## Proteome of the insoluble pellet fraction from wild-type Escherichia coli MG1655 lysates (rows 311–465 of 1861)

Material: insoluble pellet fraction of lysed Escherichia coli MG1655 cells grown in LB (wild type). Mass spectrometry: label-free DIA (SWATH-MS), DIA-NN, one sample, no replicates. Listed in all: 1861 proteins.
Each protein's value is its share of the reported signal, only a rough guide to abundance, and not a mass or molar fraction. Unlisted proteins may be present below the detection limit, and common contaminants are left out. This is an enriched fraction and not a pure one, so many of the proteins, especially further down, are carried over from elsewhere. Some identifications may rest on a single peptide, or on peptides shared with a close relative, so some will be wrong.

{"Gene name": "guaA", "Protein": "GMP synthase [glutamine-hydrolyzing]", "Amount (%)": 0.049, "Usual location": ""}
{"Gene name": "gatD", "Protein": "Galactitol 1-phosphate 5-dehydrogenase", "Amount (%)": 0.049, "Usual location": ""}
{"Gene name": "metK", "Protein": "S-adenosylmethionine synthase", "Amount (%)": 0.049, "Usual location": "cytoplasm"}
{"Gene name": "rpiA", "Protein": "Ribose-5-phosphate isomerase A", "Amount (%)": 0.049, "Usual location": ""}
{"Gene name": "arcA", "Protein": "Aerobic respiration control protein ArcA", "Amount (%)": 0.048, "Usual location": "cytoplasm"}
{"Gene name": "gpmI", "Protein": "2,3-bisphosphoglycerate-independent phosphoglycerate mutase", "Amount (%)": 0.048, "Usual location": ""}
{"Gene name": "yfeY", "Protein": "Uncharacterized protein YfeY", "Amount (%)": 0.048, "Usual location": ""}
{"Gene name": "lamB", "Protein": "Maltoporin", "Amount (%)": 0.048, "Usual location": "cell outer membrane"}
{"Gene name": "ndk", "Protein": "Nucleoside diphosphate kinase", "Amount (%)": 0.048, "Usual location": "cytoplasm"}
{"Gene name": "gcvH", "Protein": "Glycine cleavage system H protein", "Amount (%)": 0.048, "Usual location": ""}
{"Gene name": "rplW", "Protein": "Large ribosomal subunit protein uL23", "Amount (%)": 0.048, "Usual location": ""}
{"Gene name": "treC", "Protein": "Trehalose-6-phosphate hydrolase", "Amount (%)": 0.048, "Usual location": "cytoplasm"}
{"Gene name": "emrA", "Protein": "Multidrug export protein EmrA", "Amount (%)": 0.048, "Usual location": "cell inner membrane"}
{"Gene name": "rlpA", "Protein": "Endolytic peptidoglycan transglycosylase RlpA", "Amount (%)": 0.047, "Usual location": "cell membrane"}
{"Gene name": "puuB", "Protein": "Gamma-glutamylputrescine oxidoreductase", "Amount (%)": 0.047, "Usual location": ""}
{"Gene name": "tdcC", "Protein": "Threonine/serine transporter TdcC", "Amount (%)": 0.047, "Usual location": "cell inner membrane"}
{"Gene name": "glnA", "Protein": "Glutamine synthetase", "Amount (%)": 0.047, "Usual location": "cytoplasm"}
{"Gene name": "fkpA", "Protein": "FKBP-type peptidyl-prolyl cis-trans isomerase FkpA", "Amount (%)": 0.047, "Usual location": "periplasm"}
{"Gene name": "msbA", "Protein": "ATP-dependent lipid A-core flippase", "Amount (%)": 0.046, "Usual location": "cell inner membrane"}
{"Gene name": "malM", "Protein": "Maltose operon periplasmic protein", "Amount (%)": 0.046, "Usual location": "periplasm"}
{"Gene name": "yqhD", "Protein": "NADPH-dependent aldehyde reductase YqhD", "Amount (%)": 0.046, "Usual location": ""}
{"Gene name": "yggE", "Protein": "Uncharacterized protein YggE", "Amount (%)": 0.046, "Usual location": ""}
{"Gene name": "yhiI", "Protein": "Uncharacterized protein YhiI", "Amount (%)": 0.046, "Usual location": ""}
{"Gene name": "gnsB", "Protein": "Protein GnsB", "Amount (%)": 0.045, "Usual location": ""}
{"Gene name": "pyrD", "Protein": "Dihydroorotate dehydrogenase (quinone)", "Amount (%)": 0.045, "Usual location": "cell membrane"}
{"Gene name": "hdeA", "Protein": "Acid stress chaperone HdeA", "Amount (%)": 0.045, "Usual location": "periplasm"}
{"Gene name": "pntB", "Protein": "NAD(P) transhydrogenase subunit beta", "Amount (%)": 0.045, "Usual location": "cell inner membrane"}
{"Gene name": "accA", "Protein": "Acetyl-coenzyme A carboxylase carboxyl transferase subunit alpha", "Amount (%)": 0.044, "Usual location": "cytoplasm"}
{"Gene name": "rpoZ", "Protein": "DNA-directed RNA polymerase subunit omega", "Amount (%)": 0.044, "Usual location": ""}
{"Gene name": "pyrG", "Protein": "CTP synthase", "Amount (%)": 0.044, "Usual location": "cytoplasm"}
{"Gene name": "oppB", "Protein": "Oligopeptide transport system permease protein OppB", "Amount (%)": 0.044, "Usual location": "cell inner membrane"}
{"Gene name": "yfdH", "Protein": "Prophage bactoprenol glucosyl transferase homolog", "Amount (%)": 0.044, "Usual location": "cell inner membrane"}
{"Gene name": "fumA", "Protein": "Fumarate hydratase class I, aerobic", "Amount (%)": 0.043, "Usual location": ""}
{"Gene name": "ybhG", "Protein": "UPF0194 membrane protein YbhG", "Amount (%)": 0.043, "Usual location": "periplasm"}
{"Gene name": "dnaJ", "Protein": "Chaperone protein DnaJ", "Amount (%)": 0.043, "Usual location": "cytoplasm"}
{"Gene name": "mltA", "Protein": "Membrane-bound lytic murein transglycosylase A", "Amount (%)": 0.043, "Usual location": "cell outer membrane"}
{"Gene name": "mgtA", "Protein": "Magnesium-transporting ATPase, P-type 1", "Amount (%)": 0.043, "Usual location": "cell inner membrane"}
{"Gene name": "tolQ", "Protein": "Tol-Pal system protein TolQ", "Amount (%)": 0.043, "Usual location": "cell inner membrane"}
{"Gene name": "trxB", "Protein": "Thioredoxin reductase", "Amount (%)": 0.043, "Usual location": "cytoplasm"}
{"Gene name": "sdaC", "Protein": "Serine transporter SdaC", "Amount (%)": 0.043, "Usual location": "cell inner membrane"}
{"Gene name": "fabF", "Protein": "3-oxoacyl-[acyl-carrier-protein] synthase 2", "Amount (%)": 0.042, "Usual location": ""}
{"Gene name": "wbbJ", "Protein": "Putative lipopolysaccharide biosynthesis O-acetyl transferase WbbJ", "Amount (%)": 0.042, "Usual location": ""}
{"Gene name": "ftsZ", "Protein": "Cell division protein FtsZ", "Amount (%)": 0.042, "Usual location": "cytoplasm"}
{"Gene name": "lptA", "Protein": "Lipopolysaccharide export system protein LptA", "Amount (%)": 0.042, "Usual location": "periplasm"}
{"Gene name": "ahpF", "Protein": "Alkyl hydroperoxide reductase subunit F", "Amount (%)": 0.041, "Usual location": ""}
{"Gene name": "hldD", "Protein": "ADP-L-glycero-D-manno-heptose-6-epimerase", "Amount (%)": 0.041, "Usual location": ""}
{"Gene name": "oppA", "Protein": "Periplasmic oligopeptide-binding protein OppA", "Amount (%)": 0.041, "Usual location": "periplasm"}
{"Gene name": "atpC", "Protein": "ATP synthase epsilon chain", "Amount (%)": 0.041, "Usual location": "cell inner membrane"}
{"Gene name": "nusA", "Protein": "Transcription termination/antitermination protein NusA", "Amount (%)": 0.041, "Usual location": "cytoplasm"}
{"Gene name": "secA", "Protein": "Protein translocase subunit SecA", "Amount (%)": 0.04, "Usual location": "cell inner membrane and cytoplasm"}
{"Gene name": "ydcL", "Protein": "Uncharacterized lipoprotein YdcL", "Amount (%)": 0.04, "Usual location": "cell membrane"}
{"Gene name": "loiP", "Protein": "Metalloprotease LoiP", "Amount (%)": 0.04, "Usual location": "cell outer membrane"}
{"Gene name": "ettA", "Protein": "Energy-dependent translational throttle protein EttA", "Amount (%)": 0.04, "Usual location": "cytoplasm"}
{"Gene name": "dapA", "Protein": "4-hydroxy-tetrahydrodipicolinate synthase", "Amount (%)": 0.04, "Usual location": "cytoplasm"}
{"Gene name": "aspC", "Protein": "Aspartate aminotransferase", "Amount (%)": 0.04, "Usual location": "cytoplasm"}
{"Gene name": "yedF", "Protein": "Putative sulfur carrier protein YedF", "Amount (%)": 0.04, "Usual location": ""}
{"Gene name": "ftsI", "Protein": "Peptidoglycan D,D-transpeptidase FtsI", "Amount (%)": 0.04, "Usual location": "cell inner membrane"}
{"Gene name": "kbl", "Protein": "2-amino-3-ketobutyrate coenzyme A ligase", "Amount (%)": 0.04, "Usual location": ""}
{"Gene name": "nlpD", "Protein": "Murein hydrolase activator NlpD", "Amount (%)": 0.04, "Usual location": "cell inner membrane"}
{"Gene name": "udp", "Protein": "Uridine phosphorylase", "Amount (%)": 0.039, "Usual location": "cytoplasm"}
{"Gene name": "clpX", "Protein": "ATP-dependent Clp protease ATP-binding subunit ClpX", "Amount (%)": 0.039, "Usual location": ""}
{"Gene name": "efp", "Protein": "Elongation factor P", "Amount (%)": 0.039, "Usual location": "cytoplasm"}
{"Gene name": "lpxM", "Protein": "Lipid A biosynthesis myristoyltransferase", "Amount (%)": 0.039, "Usual location": "cell inner membrane"}
{"Gene name": "tatB", "Protein": "Sec-independent protein translocase protein TatB", "Amount (%)": 0.039, "Usual location": "cell inner membrane"}
{"Gene name": "kdsA", "Protein": "2-dehydro-3-deoxyphosphooctonate aldolase", "Amount (%)": 0.038, "Usual location": "cytoplasm"}
{"Gene name": "nanA", "Protein": "N-acetylneuraminate lyase", "Amount (%)": 0.038, "Usual location": "cytoplasm"}
{"Gene name": "hemL", "Protein": "Glutamate-1-semialdehyde 2,1-aminomutase", "Amount (%)": 0.038, "Usual location": "cytoplasm"}
{"Gene name": "srlD", "Protein": "Sorbitol-6-phosphate 2-dehydrogenase", "Amount (%)": 0.038, "Usual location": ""}
{"Gene name": "recA", "Protein": "Protein RecA", "Amount (%)": 0.038, "Usual location": "cytoplasm"}
{"Gene name": "accC", "Protein": "Biotin carboxylase", "Amount (%)": 0.038, "Usual location": ""}
{"Gene name": "lepB", "Protein": "Signal peptidase I", "Amount (%)": 0.038, "Usual location": "cell inner membrane"}
{"Gene name": "lolD", "Protein": "Lipoprotein-releasing system ATP-binding protein LolD", "Amount (%)": 0.038, "Usual location": "cell inner membrane"}
{"Gene name": "rbsB", "Protein": "Ribose import binding protein RbsB", "Amount (%)": 0.038, "Usual location": "periplasm"}
{"Gene name": "plsC", "Protein": "1-acyl-sn-glycerol-3-phosphate acyltransferase", "Amount (%)": 0.038, "Usual location": "cell inner membrane"}
{"Gene name": "clpB", "Protein": "Chaperone protein ClpB", "Amount (%)": 0.038, "Usual location": "cytoplasm"}
{"Gene name": "mglC", "Protein": "Galactose/methyl galactoside import permease protein MglC", "Amount (%)": 0.037, "Usual location": "cell inner membrane"}
{"Gene name": "yfbU", "Protein": "UPF0304 protein YfbU", "Amount (%)": 0.037, "Usual location": ""}
{"Gene name": "alaS", "Protein": "Alanine--tRNA ligase", "Amount (%)": 0.037, "Usual location": "cytoplasm"}
{"Gene name": "mdtE", "Protein": "Multidrug resistance protein MdtE", "Amount (%)": 0.037, "Usual location": "cell inner membrane"}
{"Gene name": "pepB", "Protein": "Peptidase B", "Amount (%)": 0.037, "Usual location": "cytoplasm"}
{"Gene name": "pta", "Protein": "Phosphate acetyltransferase", "Amount (%)": 0.037, "Usual location": "cytoplasm"}
{"Gene name": "gnsA/gnsB", "Protein": "Protein GnsA", "Amount (%)": 0.037, "Usual location": ""}
{"Gene name": "pepN", "Protein": "Aminopeptidase N", "Amount (%)": 0.036, "Usual location": "cell inner membrane"}
{"Gene name": "gadA/gadB", "Protein": "Glutamate decarboxylase alpha", "Amount (%)": 0.036, "Usual location": ""}
{"Gene name": "accB", "Protein": "Biotin carboxyl carrier protein of acetyl-CoA carboxylase", "Amount (%)": 0.036, "Usual location": ""}
{"Gene name": "proP", "Protein": "Proline/betaine transporter", "Amount (%)": 0.036, "Usual location": "cell inner membrane"}
{"Gene name": "trxA", "Protein": "Thioredoxin 1", "Amount (%)": 0.036, "Usual location": ""}
{"Gene name": "dsbA", "Protein": "Thiol:disulfide interchange protein DsbA", "Amount (%)": 0.036, "Usual location": "periplasm"}
{"Gene name": "psd", "Protein": "Phosphatidylserine decarboxylase proenzyme", "Amount (%)": 0.035, "Usual location": "cell membrane"}
{"Gene name": "trkG/clpB", "Protein": "Trk system potassium uptake protein TrkG", "Amount (%)": 0.035, "Usual location": "cell inner membrane"}
{"Gene name": "uspF", "Protein": "Universal stress protein F", "Amount (%)": 0.035, "Usual location": ""}
{"Gene name": "nlpE", "Protein": "Lipoprotein NlpE", "Amount (%)": 0.035, "Usual location": "cell outer membrane"}
{"Gene name": "rpmF", "Protein": "Large ribosomal subunit protein bL32", "Amount (%)": 0.035, "Usual location": ""}
{"Gene name": "ydgH", "Protein": "Protein YdgH", "Amount (%)": 0.035, "Usual location": ""}
{"Gene name": "ygiB", "Protein": "UPF0441 protein YgiB", "Amount (%)": 0.035, "Usual location": ""}
{"Gene name": "yaeH", "Protein": "UPF0325 protein YaeH", "Amount (%)": 0.035, "Usual location": ""}
{"Gene name": "mtlA", "Protein": "PTS system mannitol-specific EIICBA component", "Amount (%)": 0.034, "Usual location": "cell inner membrane"}
{"Gene name": "tcyP", "Protein": "L-cystine transporter TcyP", "Amount (%)": 0.034, "Usual location": "cell inner membrane"}
{"Gene name": "rraA", "Protein": "Regulator of ribonuclease activity A", "Amount (%)": 0.034, "Usual location": "cytoplasm"}
{"Gene name": "tolR", "Protein": "Tol-Pal system protein TolR", "Amount (%)": 0.034, "Usual location": "cell inner membrane"}
{"Gene name": "hemB", "Protein": "Delta-aminolevulinic acid dehydratase", "Amount (%)": 0.034, "Usual location": ""}
{"Gene name": "zwf", "Protein": "Glucose-6-phosphate 1-dehydrogenase", "Amount (%)": 0.034, "Usual location": ""}
{"Gene name": "pheT", "Protein": "Phenylalanine--tRNA ligase beta subunit", "Amount (%)": 0.034, "Usual location": "cytoplasm"}
{"Gene name": "nusG", "Protein": "Transcription termination/antitermination protein NusG", "Amount (%)": 0.034, "Usual location": ""}
{"Gene name": "cspG/cspA", "Protein": "Cold shock-like protein CspG", "Amount (%)": 0.033, "Usual location": "cytoplasm"}
{"Gene name": "ybaB", "Protein": "Nucleoid-associated protein YbaB", "Amount (%)": 0.033, "Usual location": "cytoplasm and nucleoid"}
{"Gene name": "gltX", "Protein": "Glutamate--tRNA ligase", "Amount (%)": 0.033, "Usual location": "cytoplasm"}
{"Gene name": "narK", "Protein": "Nitrate/nitrite antiporter NarK", "Amount (%)": 0.033, "Usual location": "cell inner membrane"}
{"Gene name": "speA", "Protein": "Biosynthetic arginine decarboxylase", "Amount (%)": 0.033, "Usual location": "periplasm"}
{"Gene name": "hdhA", "Protein": "7alpha-hydroxysteroid dehydrogenase", "Amount (%)": 0.033, "Usual location": ""}
{"Gene name": "yadG", "Protein": "Uncharacterized ABC transporter ATP-binding protein YadG", "Amount (%)": 0.033, "Usual location": ""}
{"Gene name": "fabD", "Protein": "Malonyl CoA-acyl carrier protein transacylase", "Amount (%)": 0.033, "Usual location": ""}
{"Gene name": "iscS", "Protein": "Cysteine desulfurase IscS", "Amount (%)": 0.033, "Usual location": "cytoplasm"}
{"Gene name": "yceB", "Protein": "Uncharacterized lipoprotein YceB", "Amount (%)": 0.033, "Usual location": "cell membrane"}
{"Gene name": "zapB", "Protein": "Cell division protein ZapB", "Amount (%)": 0.033, "Usual location": "cytoplasm"}
{"Gene name": "ydfZ", "Protein": "Putative selenoprotein YdfZ", "Amount (%)": 0.033, "Usual location": ""}
{"Gene name": "focA", "Protein": "Formate channel FocA", "Amount (%)": 0.032, "Usual location": "cell inner membrane"}
{"Gene name": "lptB", "Protein": "Lipopolysaccharide export system ATP-binding protein LptB", "Amount (%)": 0.032, "Usual location": "cytoplasm and cell inner membrane"}
{"Gene name": "yedE", "Protein": "Probable transporter YedE", "Amount (%)": 0.032, "Usual location": "cell inner membrane"}
{"Gene name": "gatA", "Protein": "PTS system galactitol-specific EIIA component", "Amount (%)": 0.032, "Usual location": "cytoplasm"}
{"Gene name": "frmA", "Protein": "S-(hydroxymethyl)glutathione dehydrogenase", "Amount (%)": 0.032, "Usual location": "cytoplasm"}
{"Gene name": "thrS", "Protein": "Threonine--tRNA ligase", "Amount (%)": 0.032, "Usual location": "cytoplasm"}
{"Gene name": "rpmA", "Protein": "Large ribosomal subunit protein bL27", "Amount (%)": 0.032, "Usual location": ""}
{"Gene name": "atpE", "Protein": "ATP synthase subunit c", "Amount (%)": 0.031, "Usual location": "cell inner membrane"}
{"Gene name": "wbbK", "Protein": "Putative glycosyltransferase WbbK", "Amount (%)": 0.031, "Usual location": "cell inner membrane"}
{"Gene name": "corA", "Protein": "Magnesium transport protein CorA", "Amount (%)": 0.031, "Usual location": "cell inner membrane"}
{"Gene name": "cspA", "Protein": "Cold shock protein CspA", "Amount (%)": 0.031, "Usual location": "cytoplasm"}
{"Gene name": "elbB", "Protein": "Glyoxalase ElbB", "Amount (%)": 0.03, "Usual location": ""}
{"Gene name": "yfeX", "Protein": "Dye-decolorizing peroxidase YfeX", "Amount (%)": 0.03, "Usual location": "cytoplasm"}
{"Gene name": "ydeN", "Protein": "Uncharacterized sulfatase YdeN", "Amount (%)": 0.03, "Usual location": ""}
{"Gene name": "glyQ", "Protein": "Glycine--tRNA ligase alpha subunit", "Amount (%)": 0.03, "Usual location": "cytoplasm"}
{"Gene name": "ibpA", "Protein": "Small heat shock protein IbpA", "Amount (%)": 0.03, "Usual location": "cytoplasm"}
{"Gene name": "ileS", "Protein": "Isoleucine--tRNA ligase", "Amount (%)": 0.03, "Usual location": "cytoplasm"}
{"Gene name": "ffh", "Protein": "Signal recognition particle protein", "Amount (%)": 0.03, "Usual location": "cytoplasm"}
{"Gene name": "ydfG", "Protein": "NADP-dependent 3-hydroxy acid dehydrogenase YdfG", "Amount (%)": 0.03, "Usual location": ""}
{"Gene name": "nagB", "Protein": "Glucosamine-6-phosphate deaminase", "Amount (%)": 0.029, "Usual location": ""}
{"Gene name": "aspS", "Protein": "Aspartate--tRNA ligase", "Amount (%)": 0.029, "Usual location": "cytoplasm"}
{"Gene name": "dedD", "Protein": "Cell division protein DedD", "Amount (%)": 0.029, "Usual location": "cell inner membrane"}
{"Gene name": "carB", "Protein": "Carbamoyl phosphate synthase large chain", "Amount (%)": 0.029, "Usual location": ""}
{"Gene name": "eptC", "Protein": "Phosphoethanolamine transferase EptC", "Amount (%)": 0.029, "Usual location": "cell inner membrane"}
{"Gene name": "moaB", "Protein": "Molybdenum cofactor biosynthesis protein B", "Amount (%)": 0.029, "Usual location": ""}
{"Gene name": "leuS", "Protein": "Leucine--tRNA ligase", "Amount (%)": 0.029, "Usual location": "cytoplasm"}
{"Gene name": "malP", "Protein": "Maltodextrin phosphorylase", "Amount (%)": 0.029, "Usual location": ""}
{"Gene name": "sucA", "Protein": "2-oxoglutarate dehydrogenase E1 component", "Amount (%)": 0.029, "Usual location": ""}
{"Gene name": "yajQ", "Protein": "Nucleotide-binding protein YajQ", "Amount (%)": 0.029, "Usual location": ""}
{"Gene name": "mglB", "Protein": "D-galactose/methyl-galactoside binding periplasmic protein MglB", "Amount (%)": 0.028, "Usual location": "periplasm"}
{"Gene name": "dtpB", "Protein": "Dipeptide and tripeptide permease B", "Amount (%)": 0.028, "Usual location": "cell inner membrane"}
{"Gene name": "ydjY", "Protein": "Uncharacterized protein YdjY", "Amount (%)": 0.028, "Usual location": ""}
{"Gene name": "bcp", "Protein": "Peroxiredoxin Bcp", "Amount (%)": 0.028, "Usual location": ""}
{"Gene name": "secF", "Protein": "Protein translocase subunit SecF", "Amount (%)": 0.028, "Usual location": "cell inner membrane"}
{"Gene name": "stpA", "Protein": "DNA-binding protein StpA", "Amount (%)": 0.028, "Usual location": "cytoplasm and nucleoid"}
{"Gene name": "cydC", "Protein": "Glutathione/L-cysteine transport system ATP-binding/permease protein CydC", "Amount (%)": 0.028, "Usual location": "cell inner membrane"}
{"Gene name": "ftsN", "Protein": "Cell division protein FtsN", "Amount (%)": 0.027, "Usual location": "cell inner membrane"}
{"Gene name": "hchA", "Protein": "Protein/nucleic acid deglycase 1", "Amount (%)": 0.027, "Usual location": "cytoplasm"}
{"Gene name": "glmS", "Protein": "Glutamine--fructose-6-phosphate aminotransferase [isomerizing]", "Amount (%)": 0.027, "Usual location": "cytoplasm"}